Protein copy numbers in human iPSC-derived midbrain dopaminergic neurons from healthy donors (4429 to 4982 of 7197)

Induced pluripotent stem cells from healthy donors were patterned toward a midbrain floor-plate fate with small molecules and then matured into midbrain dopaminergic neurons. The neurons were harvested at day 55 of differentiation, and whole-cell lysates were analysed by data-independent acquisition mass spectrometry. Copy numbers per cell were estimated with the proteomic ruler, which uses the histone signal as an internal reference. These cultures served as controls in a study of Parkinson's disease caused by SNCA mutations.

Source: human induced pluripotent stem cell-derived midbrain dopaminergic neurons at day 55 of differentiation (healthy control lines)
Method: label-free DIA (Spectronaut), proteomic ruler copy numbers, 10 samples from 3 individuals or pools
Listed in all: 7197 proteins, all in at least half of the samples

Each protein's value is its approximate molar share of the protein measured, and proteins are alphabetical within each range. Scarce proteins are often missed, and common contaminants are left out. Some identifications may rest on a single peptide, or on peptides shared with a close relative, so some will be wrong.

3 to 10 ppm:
AADAT
AAK1
AAR2
ABCF3
ACSF3
ACSS1
ACSS3
AKT3
AKTIP
ALDH1A1
ALG10/ALG10B
ALG12
ALMS1
AMDHD2
ANAPC10
ANGPTL2
ANKRD13D
ANKRD49
ANKS1A
ANO10
APOE
AQR
ARAF
ARHGAP12
ARHGEF12
ARID1A
ARID3A
ARMC6
ARMC9
ARMCX2
ARMT1
ATE1
ATG16L1
ATP13A1
ATP8A1
B3GALT6
BAG5
BAK1
BBS7
BCAP29
BCAR1
BIRC2
BMERB1
BOP1
BRAF
BYSL
C1orf43
C1orf50
C2CD2L
C9orf78
CAMK4
CAMKMT
CAND2
CAPN5
CARD19
CASP6
CBS
CCDC59
CCDC86
CCNY
CDC123
CDC40
CDK4
CDK7
CDS2
CEMIP2
CFAP36
CFAP410
CFAP52
CHD3
CHKA
CHKB
CLCN4
CLIP1
CLIP3
CLP1
CLPX
CNNM3
CNOT10
CNTN2
CNTNAP1
COG3
COG4
COIL
COL6A3
COQ3
COQ8A
CPEB2
CPNE8
CPS1
CPT1C
CTCF
CWF19L1
CXXC1
CYTH3
DACT3
DCBLD2
DCP1A
DCUN1D3
DDX27
DDX49
DDX56
DEGS1
DHRSX
DHX57
DICER1
DIP2C
DNAAF5
DNAJB12
DNAJB9
DNLZ
DNMT1
DOCK7
DPP6
DPY19L3
DTNBP1
DTWD2
DUS2
DVL3
E2F4
ECEL1
ECHDC3
EED
EFL1
EFNA2
EFR3B
EHD4
EIF4E3
ELMO2
ELOVL4
ELP4
ELP5
ELP6
EPB41L5
EPHB1
EPHB3
EPM2A
ERAP1
ERMP1
EVI5L
EXD2
FAIM2
FAM118B
FAM120B
FAM221A
FAM98A
FAN1
FAR1
FARS2
FBXL15
FBXL18
FBXO3
FBXO7
FGD3
FGD4
FGF2
FGFR1OP2
FNBP1
FNDC3A
FOXK2
FPGT
FRRS1L
FSIP2
FTSJ3
FUT8
FZD2
GAK
GALNT1
GATAD2A
GATB
GBF1
GEMIN4
GFOD1
GFRA1
GGA3
GGT7
GID4
GIGYF2
GKAP1
GLT8D1
GLUD2
GNB5
GPN3
GPR107
GRK5
GTF2A1
GTF2E2
GTF2H3
GTF3C4
GTF3C6
GTPBP6
HDAC1
HDAC3
HDDC3
HECTD3
HIF1AN
HSD11B1L
HSF1
HSPB8
ICA1L
IFT43
IFT46
IFT56
IFT70A
IFT74
IFT81
IGSF21
ING1
INTS13
IP6K1
ITFG1
ITGA2
ITGB8
ITPRID2
KAT7
KAT8
KCMF1
KCTD2
KDM5C
KIF20B
KIN
KLHDC8B
KLHL42
KRR1
KSR1
LACTB
LARP4B
LDLR
LEMD3
LETMD1
LGALS3
LHX5
LIG4
LIMK1
LINGO1
LPCAT1
LPCAT4
LPGAT1
LRRFIP1
LRWD1
LYAR
MAD1L1
MAF1
MAGI2
MAN1B1
MAN2B2
MAP2K3
MAPK7
MAPK8IP3
MBLAC1
MCMBP
MED17
MED4
MEMO1
METTL1
METTL2B
MFAP1
MICALL1
MLLT1
MLYCD
MMAA
MMS19
MON2
MORC2
MOSPD2
MPHOSPH8
MPRIP
MRM3
MTHFR
MTHFSD
MTIF2
MTMR9
MTR
MYBBP1A
MYH14
MYO5B
NAA25
NAA35
NAB2
NBN
NCAPD2
NDC1
NDEL1
NDNF
NDUFAF1
NECTIN1
NEDD1
NFKBIB
NGDN
NHERF2
NKRF
NLE1
NLGN2
NLGN3
NMD3
NMT2
NOL11
NOL7
NPTX2
NPTXR
NRDC
NSMCE4A
NSUN4
NSUN5
NT5DC1
NUCB2
NUDT18
NUFIP2
NUP153
ODAD4
ONECUT3
OPTN
OSBPL1A
OTOL1
PACS2
PACSIN1
PAK5
PALS2
PAQR4
PARD6G
PARP16
PATZ1
PBK
PBX1
PBX2
PCDHGA3
PCGF2
PCYT1A
PDE3A
PDGFC
PDK2
PDLIM7
PDS5A
PEX10
PEX16
PEX3
PHC2
PHF21A
PHIP
PHLDB1
PHYKPL
PIAS2
PICK1
PIGX
PIK3R1
PLCH1
PLCL1
PLCXD3
PLEKHF2
PLEKHO1
PLXDC2
PM20D2
PML
PNO1
POGLUT2
POLG2
POLR1F
POLR3C
POU3F3
PPFIA2
PPP1R1A
PPP1R37
PPP1R3D
PPP1R3F
PPP2R5C
PPP6R1
PRCC
PRKCZ
PRPF38B
PRPF40B
PRSS23
PSD3
PTPN2
RALYL
RANBP2
RANBP9
RAPH1
RARS2
RBM34
RBMX2
RCL1
RCN3
RCOR1
RHBDD1
RILPL1
RIMKLA
RIT2
RNASEH2B
RNF146
RNF20
RP9
RPP38
RPS6KB1
RPTOR
RRAGB
RRBP1
RRP15
RSPH1
RSPRY1
RTN4R
RYBP
SAAL1
SAC3D1
SAP130
SCAF4
SCFD2
SCG3
SCO2
SDC1
SDF4
SEC24D
SEPTIN4
SERGEF
SETD3
SETMAR
SFRP1
SFRP2
SFXN5
SH3GL2
SHC1
SHFL
SKIC3
SLC11A2
SLC17A6
SLC1A3
SLC25A17
SLC25A53
SLC27A1
SLC27A4
SLC29A1
SLC35A2
SLC41A3
SLC44A1
SLC6A6
SLC7A1
SLC8A2
SLIT1
SMARCAD1
SNPH
SNUPN
SNX7
SPATA20
SPPL2B
SQSTM1
SRCIN1
SREK1IP1
SRGAP1
SRSF4
SS18
STAG1
STARD7
STAT1
STEEP1
STK4
STON1
STRADA
SULF2
SUMF1
SVOP
SYN2
SYT5
TAF10
TAF9B
TBC1D10A
TBC1D10B
TBCK
TBRG4
TCAF2
TCF25
TDRKH
TGFBR1
TGOLN2
THNSL1
THOC2
THOC5
THUMPD3
TIMMDC1
TIMP2
TLN1
TMEM245
TMEM259
TMEM41A
TMEM63B
TMTC3
TMTC4
TMUB2
TNC
TOR1B
TRAF3
TRAF6
TRAPPC13
TRAPPC8
TRIM13
TRIM21
TRIM27
TRIM32
TRMT11
TRMT2A
TRMT5
TSC2
TSC22D2
TSC22D4
TSEN34
TSPYL4
TSPYL5
TYW5
UBAP1
UBASH3B
UBIAD1
UBL7
UBXN2B
UCKL1
ULBP3
UPF2
UPF3A
UPF3B
USP24
USP27X
VASH1
VCPIP1
VCPKMT
VEZF1
VEZT
VGF
VPS35L
VPS51
VPS53
WAC
WASHC4
WBP4
WDR33
WDR41
WDR45B
WDR55
WDR7
WDR70
WFS1
WNK1
WNK2
WNT5A
XIAP
XKR4
YARS2
ZC3H18
ZCRB1
ZFAND2B
ZFAND5
ZMIZ1
ZMYND11
ZNF362
ZNF384
ZNF512B
ZNF580
ZNF91